== Zymomonas mobilis FAD linked oxidase domain protein (ZMO1008) ==

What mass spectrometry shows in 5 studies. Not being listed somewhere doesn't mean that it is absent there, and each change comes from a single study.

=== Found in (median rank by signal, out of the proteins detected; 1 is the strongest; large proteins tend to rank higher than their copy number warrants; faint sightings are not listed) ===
- cultured cells  #640 of 1500 (5 studies, 400 to 720)

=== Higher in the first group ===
- cell pellets of Zymomonas mobilis ZM4 expressing Caulobacter crescentus glycosyl hydrolase GH3 | cellobiose-adapted growth vs glucose growth | 2.5-fold (n=3)
- cell pellets of Zymomonas mobilis ZM4 expressing Caulobacter crescentus glycosyl hydrolase GH3 | sucrose-adapted growth vs glucose growth | 1.6-fold (n=3)
- extracellular fraction (culture supernatant) of Zymomonas mobilis ZM4 expressing Caulobacter crescentus glycosyl hydrolase GH3 | cellobiose-adapted growth vs glucose growth | 1.9-fold (n=3)
- Zymomonas mobilis ZM4 cells grown in rich medium with glucose | aerobic vs anaerobic growth, rich medium, growth phase | 1.8-fold (n=3)
- Zymomonas mobilis ZM4 cells grown in rich medium with glucose | aerobic vs anaerobic growth, rich medium, stationary phase | 2-fold (n=3)
- Zymomonas mobilis ZM4 cells grown in minimal medium with glucose vs Zymomonas mobilis ZM4 cells grown in rich medium with glucose | minimal vs rich medium, anaerobic, growth phase | 2.4-fold (n=3)
- Zymomonas mobilis ZM4 cells grown in minimal medium with glucose vs Zymomonas mobilis ZM4 cells grown in rich medium with glucose | minimal vs rich medium, anaerobic, stationary phase | 2.9-fold (n=3)
- anaerobic minimal-medium cultures of Zymomonas mobilis ZM4 grown on glucose | ammonium-limited shift to N2 fixation (2 h) vs ammonium-replete control at 2 h | 2-fold (n=2)
- anaerobic minimal-medium cultures of Zymomonas mobilis ZM4 grown on glucose | 6 h vs first sample during ammonium-limited shift to N2 fixation | 1.6-fold (n=3)

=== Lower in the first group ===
- Zymomonas mobilis ZM4 cultures grown anaerobically | 50% hydrolysate vs minimal medium | 1.5-fold (n=3)